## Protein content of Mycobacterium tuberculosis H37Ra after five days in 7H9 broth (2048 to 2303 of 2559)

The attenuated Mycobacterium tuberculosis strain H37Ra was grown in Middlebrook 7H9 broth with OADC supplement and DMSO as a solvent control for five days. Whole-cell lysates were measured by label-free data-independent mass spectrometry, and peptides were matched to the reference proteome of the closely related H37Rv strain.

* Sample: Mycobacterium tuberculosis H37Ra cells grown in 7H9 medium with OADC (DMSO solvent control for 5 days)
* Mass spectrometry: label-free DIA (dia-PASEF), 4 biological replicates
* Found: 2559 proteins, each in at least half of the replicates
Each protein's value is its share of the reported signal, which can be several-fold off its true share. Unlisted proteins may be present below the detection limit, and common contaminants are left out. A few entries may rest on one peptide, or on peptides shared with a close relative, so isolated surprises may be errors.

| rank | symbol | protein | abundance (ppm) | seen in |
| --- | --- | --- | --- | --- |
| 2048 | tatC | Sec-independent protein translocase protein TatC | 61 | 4/4 |
| 2049 | purQ | Phosphoribosylformylglycinamidine synthase subunit PurQ | 61 | 4/4 |
| 2050 | Rv1209 | Conserved protein | 61 | 4/4 |
| 2051 | tcrY | Probable sensor histidine kinase TcrY | 61 | 4/4 |
| 2052 | hspR | Probable heat shock protein transcriptional repressor HspR (MerR family) | 60 | 4/4 |
| 2053 | Rv0839 | Methyltranfer_dom domain-containing protein | 60 | 4/4 |
| 2054 | deoA | Thymidine phosphorylase | 60 | 4/4 |
| 2055 | Rv1154c | Pyridoxamine 5-phosphate oxidase | 60 | 4/4 |
| 2056 | Rv2017 | Transcriptional regulatory protein | 60 | 4/4 |
| 2057 | Rv1571 | Conserved protein | 60 | 4/4 |
| 2058 | ligB | DNA ligase B | 60 | 4/4 |
| 2059 | Rv0958 | Possible magnesium chelatase | 60 | 4/4 |
| 2060 | plcA | Phospholipase C A | 60 | 4/4 |
| 2061 | arfA | Peptidoglycan-binding protein ArfA | 60 | 4/4 |
| 2062 | Rv1638A | Phage shock protein A (IM30) | 59 | 4/4 |
| 2063 | menE | Probable 2-succinylbenzoate--CoA ligase | 59 | 4/4 |
| 2064 | Rv0029 | Vegetative cell wall protein | 59 | 4/4 |
| 2065 | Rv1432 | Probable dehydrogenase | 59 | 4/4 |
| 2066 | der | GTPase Der | 59 | 4/4 |
| 2067 | Rv2186c | Polyketide cyclase / dehydrase and lipid transport | 59 | 4/4 |
| 2068 | Rv1269c | Protein Rv1269c | 59 | 4/4 |
| 2069 | Rv2264c | Conserved hypothetical proline rich protein | 59 | 4/4 |
| 2070 | sigJ | ECF RNA polymerase sigma factor SigJ | 59 | 4/4 |
| 2071 | Rv0275c | Possible transcriptional regulatory protein (Possibly TetR-family) | 59 | 4/4 |
| 2072 | Rv0575c | Possible oxidoreductase | 58 | 4/4 |
| 2073 | Rv0531 | Possible conserved membrane protein | 58 | 4/4 |
| 2074 | mesT | Probable epoxide hydrolase MesT (Epoxide hydratase) (Arene-oxide hydratase) | 58 | 4/4 |
| 2075 | Rv1927 | DUF2071 domain-containing protein | 58 | 4/4 |
| 2076 | helZ | Probable helicase HelZ | 58 | 4/4 |
| 2077 | hemA | Glutamyl-tRNA reductase | 58 | 4/4 |
| 2078 | Rv0303 | Probable dehydrogenase/reductase | 58 | 4/4 |
| 2079 | Rv2506 | Probable transcriptional regulatory protein (Probably TetR-family) | 58 | 4/4 |
| 2080 | Rv1126c | Conserved protein | 58 | 4/4 |
| 2081 | echA12 | Probable enoyl-CoA hydratase EchA12 | 57 | 4/4 |
| 2082 | Rv1868 | Epimerase domain-containing protein | 57 | 4/4 |
| 2083 | vapC51 | Ribonuclease VapC51 | 57 | 4/4 |
| 2084 | Rv2859c | Putative glutamine amidotransferase Rv2859c | 57 | 4/4 |
| 2085 | murD | UDP-N-acetylmuramoylalanine--D-glutamate ligase | 57 | 4/4 |
| 2086 | ruvC | Crossover junction endodeoxyribonuclease RuvC | 57 | 3/4 |
| 2087 | relE | Toxin RelE | 57 | 4/4 |
| 2088 | Rv2716 | Uncharacterized protein Rv2716 | 56 | 4/4 |
| 2089 | fadD35 | Probable fatty-acid-CoA ligase FadD35 (Fatty-acid-CoA synthetase) (Fatty-acid-CoA synthase) | 56 | 4/4 |
| 2090 | PPE26 | PPE family protein PPE26 | 56 | 4/4 |
| 2091 | Rv2735c | Three-Cys-motif partner protein TcmP | 56 | 4/4 |
| 2092 | Rv1610 | Possible conserved membrane protein | 56 | 4/4 |
| 2093 | dtd | D-aminoacyl-tRNA deacylase | 56 | 4/4 |
| 2094 | glpD1 | Glycerol-3-phosphate dehydrogenase 1 | 56 | 4/4 |
| 2095 | hip1 | Serine protease Hip1 | 56 | 4/4 |
| 2096 | PE6 | PE family protein PE6 | 56 | 4/4 |
| 2097 | Rv3736 | Transcriptional regulatory protein (Probably AraC/XylS-family) | 56 | 4/4 |
| 2098 | Rv3398c | (2E,6E)-farnesyl diphosphate synthase | 56 | 4/4 |
| 2099 | Rv2090 | 5'-3' exonuclease | 56 | 4/4 |
| 2100 | Rv2581c | Uncharacterized protein Rv2581c | 56 | 4/4 |
| 2101 | Rv2862c | DUF1707 domain-containing protein | 55 | 4/4 |
| 2102 | fadE27 | Acyl-CoA dehydrogenase FadE27 | 55 | 4/4 |
| 2103 | sapM | Phosphatidylinositol-3-phosphatase | 55 | 4/4 |
| 2104 | Rv0245 | Possible oxidoreductase | 55 | 4/4 |
| 2105 | atsB | Probable arylsulfatase AtsB (Aryl-sulfate sulphohydrolase) (Sulfatase) | 55 | 4/4 |
| 2106 | zwf1 | Glucose-6-phosphate 1-dehydrogenase 1 | 55 | 4/4 |
| 2107 | Rv3362c | Probable ATP/GTP-binding protein | 55 | 4/4 |
| 2108 | Rv1287 | Putative HTH-type transcriptional regulator Rv1287 | 55 | 4/4 |
| 2109 | cobM | Precorrin-4 C(11)-methyltransferase | 54 | 4/4 |
| 2110 | fasR | HTH-type transcriptional activator FasR | 54 | 4/4 |
| 2111 | blaC | Beta-lactamase | 54 | 4/4 |
| 2112 | nadB | L-aspartate oxidase | 54 | 4/4 |
| 2113 | mmpL11 | Heme uptake protein MmpL11 | 54 | 4/4 |
| 2114 | Rv3207c | Conserved protein | 54 | 4/4 |
| 2115 | Rv3768 | SnoaL-like domain-containing protein | 54 | 4/4 |
| 2116 | Rv0012 | Probable conserved membrane protein | 54 | 4/4 |
| 2117 | mbtN | Acyl-[acyl-carrier-protein] dehydrogenase MbtN | 54 | 4/4 |
| 2118 | hemC | Porphobilinogen deaminase | 54 | 4/4 |
| 2119 | fadD11 | Putative fatty-acid--CoA ligase fadD11 | 54 | 3/4 |
| 2120 | nrdB | R2-like ligand binding oxidase | 54 | 4/4 |
| 2121 | Rv3377c | Type B diterpene cyclase | 54 | 4/4 |
| 2122 | tatD | Uncharacterized metal-dependent hydrolase TatD | 54 | 4/4 |
| 2123 | apt | Adenine phosphoribosyltransferase | 54 | 4/4 |
| 2124 | Rv2409c | Conserved protein | 54 | 4/4 |
| 2125 | Rv2026c | Universal stress protein Rv2026c | 53 | 4/4 |
| 2126 | Rv0143c | Probable conserved transmembrane protein | 53 | 4/4 |
| 2127 | Rv3694c | Possible conserved transmembrane protein | 53 | 4/4 |
| 2128 | Rv3074 | HNHc domain-containing protein | 53 | 4/4 |
| 2129 | rodA | Peptidoglycan glycosyltransferase RodA | 53 | 4/4 |
| 2130 | Rv3231c | Conserved protein | 53 | 4/4 |
| 2131 | ansP1 | L-asparagine permease 1 | 53 | 4/4 |
| 2132 | Rv3278c | Probable conserved transmembrane protein | 53 | 4/4 |
| 2133 | yrbE4A | Conserved integral membrane protein YrbE4A. Possible ABC transporter | 53 | 4/4 |
| 2134 | pip | Probable proline iminopeptidase Pip (Prolyl aminopeptidase) (Pap) | 53 | 4/4 |
| 2135 | vapB13 | Putative antitoxin VapB13 | 53 | 4/4 |
| 2136 | lpqQ | Possible lipoprotein LpqQ | 52 | 4/4 |
| 2137 | Rv2617c | Probable transmembrane protein | 52 | 4/4 |
| 2138 | mmpR5 | HTH-type transcriptional regulator MmpR5 | 52 | 4/4 |
| 2139 | Rv3835 | Uncharacterized membrane protein Rv3835 | 52 | 4/4 |
| 2140 | Rv1910c | UPF0098 protein Rv1910c | 52 | 4/4 |
| 2141 | Rv0441c | Uncharacterized protein Rv0441c | 52 | 4/4 |
| 2142 | msl3 | Mycolipanoate synthase | 51 | 4/4 |
| 2143 | Rv0025 | Uncharacterized protein Rv0025 | 51 | 4/4 |
| 2144 | sdhC | Succinate dehydrogenase 2 membrane subunit SdhC | 51 | 4/4 |
| 2145 | Rv0224c | Uncharacterized methyltransferase Rv0224c | 51 | 4/4 |
| 2146 | ggtB | Probable gamma-glutamyltranspeptidase GgtB (Gamma-glutamyltransferase) (Glutamyl transpeptidase) | 51 | 4/4 |
| 2147 | Rv1473 | Probable macrolide-transport ATP-binding protein ABC transporter | 51 | 4/4 |
| 2148 | fprB | Probable ferredoxin/ferredoxin--NADP reductase | 51 | 4/4 |
| 2149 | Rv2148c | Pyridoxal phosphate homeostasis protein | 51 | 4/4 |
| 2150 | egtA | Glutamate--cysteine ligase EgtA | 50 | 4/4 |
| 2151 | ddl | D-alanine--D-alanine ligase | 50 | 4/4 |
| 2152 | vapB35 | Antitoxin VapB35 | 50 | 4/4 |
| 2153 | ethR | HTH-type transcriptional regulator EthR | 50 | 4/4 |
| 2154 | vapB30 | Antitoxin VapB30 | 50 | 4/4 |
| 2155 | pimB | GDP-mannose-dependent alpha-(1-6)-phosphatidylinositol monomannoside mannosyltransferase | 50 | 4/4 |
| 2156 | PPE23 | Uncharacterized PPE family protein PPE23 | 50 | 4/4 |
| 2157 | hisF | Imidazole glycerol phosphate synthase subunit HisF | 50 | 4/4 |
| 2158 | echA2 | Enoyl-CoA hydratase EchA2 (Enoyl hydrase) (Unsaturated acyl-CoA hydratase) (Crotonase) | 50 | 4/4 |
| 2159 | glgB | 1,4-alpha-glucan branching enzyme GlgB | 50 | 4/4 |
| 2160 | Rv3717 | N-acetylmuramoyl-L-alanine amidase Rv3717 | 50 | 4/4 |
| 2161 | subI | Probable sulfate-binding lipoprotein SubI | 50 | 4/4 |
| 2162 | Rv0385 | Flavohemoprotein | 49 | 3/4 |
| 2163 | menJ | Menaquinone reductase | 49 | 4/4 |
| 2164 | vapC11 | Ribonuclease VapC11 | 49 | 4/4 |
| 2165 | Rv1707 | Probable conserved transmembrane protein | 49 | 4/4 |
| 2166 | Rv3322c | Possible methyltransferase | 49 | 4/4 |
| 2167 | Rv0078 | Probable transcriptional regulatory protein | 49 | 4/4 |
| 2168 | accA2 | biotin carboxylase | 49 | 4/4 |
| 2169 | Rv3472 | Conserved protein | 49 | 4/4 |
| 2170 | fadE12 | Acyl-CoA dehydrogenase FadE12 | 49 | 4/4 |
| 2171 | cpfC | Coproporphyrin III ferrochelatase | 49 | 4/4 |
| 2172 | Rv1904 | Anti-sigma factor antagonist | 49 | 4/4 |
| 2173 | nadR | Possible transcriptional regulatory protein NadR (Probably AsnC-family) | 49 | 4/4 |
| 2174 | Rv1322A | Conserved protein | 49 | 4/4 |
| 2175 | Rv3253c | Possible cationic amino acid transport integral membrane protein | 49 | 4/4 |
| 2176 | Rv1816 | HTH-type transcriptional regulator Rv1816 | 48 | 4/4 |
| 2177 | Rv2669 | Uncharacterized N-acetyltransferase Rv2669 | 48 | 4/4 |
| 2178 | Rv2599 | Uncharacterized protein Rv2599 | 48 | 4/4 |
| 2179 | ptkA | Tyrosine-protein kinase PtkA | 48 | 4/4 |
| 2180 | Rv0590A | Mce-family related protein | 48 | 3/4 |
| 2181 | Rv3225c | Bifunctional AAC/APH | 48 | 4/4 |
| 2182 | Rv0759c | Uncharacterized HIT-like protein Rv0759c | 48 | 4/4 |
| 2183 | fhaB | FHA domain-containing protein FhaB | 48 | 4/4 |
| 2184 | lpqG | Probable conserved lipoprotein LpqG | 48 | 4/4 |
| 2185 | Rv0857 | Cyclase | 48 | 4/4 |
| 2186 | Rv2423 | Methyltransf_25 domain-containing protein | 48 | 4/4 |
| 2187 | radA | DNA repair protein RadA | 48 | 4/4 |
| 2188 | irtA | Mycobactin import ATP-binding/permease protein IrtA | 47 | 4/4 |
| 2189 | Rv3479 | Uncharacterized membrane protein Rv3479 | 47 | 4/4 |
| 2190 | Rv0090 | Uncharacterized protein Rv0090 | 47 | 4/4 |
| 2191 | cysE | Serine acetyltransferase | 47 | 4/4 |
| 2192 | nat | Arylamine N-acetyltransferase | 47 | 4/4 |
| 2193 | pcd | aldehyde dehydrogenase (NAD(+)) | 46 | 4/4 |
| 2194 | nuoN | NADH-quinone oxidoreductase subunit N | 46 | 4/4 |
| 2195 | ppdK | Probable pyruvate, phosphate dikinase PpdK | 46 | 4/4 |
| 2196 | ligD | Multifunctional non-homologous end joining DNA repair protein LigD | 46 | 4/4 |
| 2197 | mbtG | L-lysine N6-monooxygenase MbtG | 46 | 4/4 |
| 2198 | epiB | Possible dTDP-glucose 4,6-dehydratase | 46 | 4/4 |
| 2199 | papA5 | Phthiocerol/phthiodiolone dimycocerosyl transferase | 46 | 4/4 |
| 2200 | udgB | Type-5 uracil-DNA glycosylase | 45 | 4/4 |
| 2201 | Rv1924c | TIGR02611 family protein | 45 | 4/4 |
| 2202 | Rv1514c | Uncharacterized glycosyltransferase Rv1514c | 45 | 4/4 |
| 2203 | echA7 | Probable enoyl-CoA hydratase EchA7 (Enoyl hydrase) (Unsaturated acyl-CoA hydratase) (Crotonase) | 45 | 4/4 |
| 2204 | hisH | Imidazole glycerol phosphate synthase subunit HisH | 45 | 4/4 |
| 2205 | lppO | Putative lipoprotein LppO | 45 | 4/4 |
| 2206 | moxR3 | Probable methanol dehydrogenase transcriptional regulatory protein MoxR3 | 45 | 4/4 |
| 2207 | hpt | Hypoxanthine-guanine phosphoribosyltransferase | 45 | 4/4 |
| 2208 | cobL | Precorrin-6Y C(5,15)-methyltransferase [decarboxylating] | 45 | 4/4 |
| 2209 | modC | Molybdenum import ATP-binding protein ModC | 45 | 4/4 |
| 2210 | Rv2777c | Metal-dependent hydrolase | 45 | 4/4 |
| 2211 | Rv3055 | Possible transcriptional regulatory protein (Probably TetR-family) | 45 | 4/4 |
| 2212 | Rv2994 | Uncharacterized MFS-type transporter Rv2994 | 45 | 4/4 |
| 2213 | Rv1459c | Alpha-(1->6)-mannopyranosyltransferase Rv1459c | 45 | 4/4 |
| 2214 | secD | Protein translocase subunit SecD | 45 | 4/4 |
| 2215 | Rv2573 | 2-dehydropantoate 2-reductase | 45 | 4/4 |
| 2216 | Rv2342 | YtxH domain-containing protein | 45 | 4/4 |
| 2217 | lpqT | Putative lipoprotein LpqT | 45 | 4/4 |
| 2218 | xerD | Tyrosine recombinase XerD | 45 | 4/4 |
| 2219 | Rv0348 | Possible transcriptional regulatory protein | 45 | 4/4 |
| 2220 | Rv2723 | Uncharacterized membrane protein Rv2723 | 44 | 4/4 |
| 2221 | wecA | Decaprenyl-phosphate N-acetylglucosaminephosphotransferase | 44 | 4/4 |
| 2222 | Rv1456c | Probable unidentified antibiotic-transport integral membrane ABC transporter | 44 | 4/4 |
| 2223 | chaA | Probable ionic transporter integral membrane protein ChaA | 44 | 4/4 |
| 2224 | Rv0207c | NYN domain-containing protein | 44 | 4/4 |
| 2225 | Rv1075c | GDSL-like esterase Rv1075c | 44 | 4/4 |
| 2226 | Rv1455 | Conserved protein | 44 | 4/4 |
| 2227 | esxC | ESAT-6-like protein EsxC | 44 | 4/4 |
| 2228 | Rv1366 | Uncharacterized protein Rv1366 | 44 | 4/4 |
| 2229 | atsD | Possible arylsulfatase AtsD (Aryl-sulfate sulphohydrolase) (Arylsulphatase) | 44 | 4/4 |
| 2230 | Rv3399 | Putative S-adenosyl-L-methionine-dependent methyltransferase Rv3399 | 44 | 4/4 |
| 2231 | pks17 | Probable polyketide synthase Pks17 | 44 | 4/4 |
| 2232 | proX | Possible osmoprotectant (Glycine betaine/carnitine/choline/L-proline) binding lipoprotein ProX | 44 | 4/4 |
| 2233 | Rv1697 | TPPK_C domain-containing protein | 44 | 4/4 |
| 2234 | cgoX | Coproporphyrinogen III oxidase | 43 | 4/4 |
| 2235 | lysG | HTH-type transcriptional regulator LysG | 43 | 4/4 |
| 2236 | Rv0340 | Conserved protein | 43 | 4/4 |
| 2237 | mce4C | Mce-family protein Mce4C | 43 | 4/4 |
| 2238 | Rv1288 | Esterase Rv1288 | 43 | 4/4 |
| 2239 | Rv0769 | Uncharacterized oxidoreductase Rv0769 | 43 | 4/4 |
| 2240 | Rv0876c | Uncharacterized protein Rv0876c | 43 | 4/4 |
| 2241 | lppJ | Putative lipoprotein LppJ | 43 | 4/4 |
| 2242 | pstS2 | Phosphate-binding protein PstS 2 | 43 | 4/4 |
| 2243 | Rv2325c | Uncharacterized protein Rv2325c | 43 | 4/4 |
| 2244 | lipQ | Esterase LipQ | 43 | 4/4 |
| 2245 | amiD | Putative amidase AmiD | 42 | 4/4 |
| 2246 | fadE32 | Probable acyl-CoA dehydrogenase FadE32 | 42 | 4/4 |
| 2247 | Rv0744c | Possible transcriptional regulatory protein | 42 | 4/4 |
| 2248 | Rv2628 | Putative uncharacterized protein Rv2628 | 42 | 4/4 |
| 2249 | spmT | Sphingomyelinase | 42 | 4/4 |
| 2250 | moeB2 | Probable molybdenum cofactor biosynthesis protein MoeB2 (MPT-synthase sulfurylase) (Molybdopterin synthase sulphurylase) | 42 | 4/4 |
| 2251 | Rv3230c | NADPH oxidoreductase | 42 | 4/4 |
| 2252 | Rv2488c | Probable transcriptional regulatory protein (LuxR-family) | 42 | 4/4 |
| 2253 | vapB33 | Antitoxin VapB33 | 42 | 4/4 |
| 2254 | vapC2 | Ribonuclease VapC2 | 42 | 4/4 |
| 2255 | glfT1 | Galactofuranosyltransferase GlfT1 | 42 | 4/4 |
| 2256 | Rv3198A | Putative glutaredoxin Rv3198A | 42 | 4/4 |
| 2257 | crgA | Cell division protein CrgA | 42 | 4/4 |
| 2258 | PE15 | PE family immunomodulator PE15 | 42 | 4/4 |
| 2259 | Rv3030 | Probable S-adenosylmethionine-dependent methyltransferase Rv3030 | 42 | 4/4 |
| 2260 | Rv1262c | Uncharacterized HIT-like protein Rv1262c | 41 | 4/4 |
| 2261 | lpqN | Lipoprotein LpqN | 41 | 4/4 |
| 2262 | Rv0634c | Possible glyoxalase II (Hydroxyacylglutathione hydrolase) (GLX II) | 41 | 4/4 |
| 2263 | Rv0063 | Possible oxidoreductase | 41 | 4/4 |
| 2264 | Rv1928c | Probable short-chain type dehydrogenase/reductase | 41 | 4/4 |
| 2265 | PPE63 | Uncharacterized PPE family protein PPE63 | 41 | 4/4 |
| 2266 | Rv0910 | Toxin Rv0910 | 41 | 4/4 |
| 2267 | ahpC | Alkyl hydroperoxide reductase C | 41 | 4/4 |
| 2268 | Rv1277 | Metallophos domain-containing protein | 41 | 4/4 |
| 2269 | Rv0078B | Conserved protein | 41 | 4/4 |
| 2270 | Rv1976c | RNA-binding protein | 41 | 3/4 |
| 2271 | Rv3032A | Conserved protein | 40 | 4/4 |
| 2272 | rimJ | Ribosomal-protein-alanine acetyltransferase RimJ (Acetylating enzyme for N-terminal of ribosomal protein S5) | 40 | 4/4 |
| 2273 | ipdE1 | Acyl-CoA dehydrogenase IpdE1 | 40 | 4/4 |
| 2274 | drrB | Doxorubicin resistance ABC transporter permease protein DrrB | 40 | 4/4 |
| 2275 | ruvB | Holliday junction branch migration complex subunit RuvB | 40 | 4/4 |
| 2276 | fadE9 | Probable acyl-CoA dehydrogenase FadE9 | 40 | 4/4 |
| 2277 | Rv0907 | Conserved protein | 40 | 4/4 |
| 2278 | cut2 | Probable carboxylesterase Culp2 | 40 | 4/4 |
| 2279 | cyp143 | Cytochrome P450 143 | 40 | 4/4 |
| 2280 | sigC | ECF RNA polymerase sigma factor SigC | 40 | 4/4 |
| 2281 | Rv3594 | N-acetylmuramoyl-L-alanine amidase domain-containing protein | 40 | 4/4 |
| 2282 | mftB | Peptide chaperone MftB | 40 | 4/4 |
| 2283 | rsmE | Ribosomal RNA small subunit methyltransferase E | 39 | 4/4 |
| 2284 | Rv0530A | Conserved protein | 39 | 4/4 |
| 2285 | Rv0966c | Uncharacterized protein Rv0966c | 39 | 4/4 |
| 2286 | higB2 | Putative toxin HigB2 | 39 | 4/4 |
| 2287 | Rv2668 | Possible exported alanine and valine rich protein | 39 | 4/4 |
| 2288 | fadE13 | Probable acyl-CoA dehydrogenase FadE13 | 39 | 4/4 |
| 2289 | pknL | Serine/threonine-protein kinase PknL | 39 | 4/4 |
| 2290 | Rv0572c | Uncharacterized protein Rv0572c | 39 | 4/4 |
| 2291 | lpqW | Probable monoacyl phosphatidylinositol tetramannoside-binding protein LpqW | 39 | 4/4 |
| 2292 | Rv2387 | Conserved protein | 39 | 4/4 |
| 2293 | Rv2569c | Uncharacterized protein Rv2569c | 39 | 4/4 |
| 2294 | Rv3729 | Possible transferase | 39 | 4/4 |
| 2295 | mtnN | 5'-methylthioadenosine/S-adenosylhomocysteine nucleosidase | 38 | 4/4 |
| 2296 | Rv0302 | Probable transcriptional regulatory protein (Probably TetR/AcrR-family) | 38 | 4/4 |
| 2297 | Rv0145 | Putative S-adenosyl-L-methionine-dependent methyltransferase Rv0145 | 38 | 4/4 |
| 2298 | mce4D | Mce-family protein Mce4D | 38 | 4/4 |
| 2299 | vapC38 | Ribonuclease VapC38 | 37 | 4/4 |
| 2300 | mymT | Metallothionein | 37 | 4/4 |
| 2301 | Rv0539 | Uncharacterized glycosyltransferase Rv0539 | 37 | 4/4 |
| 2302 | Rv1887 | FHA domain-containing protein | 37 | 4/4 |
| 2303 | Rv2235 | Uncharacterized SURF1-like protein Rv2235 | 37 | 4/4 |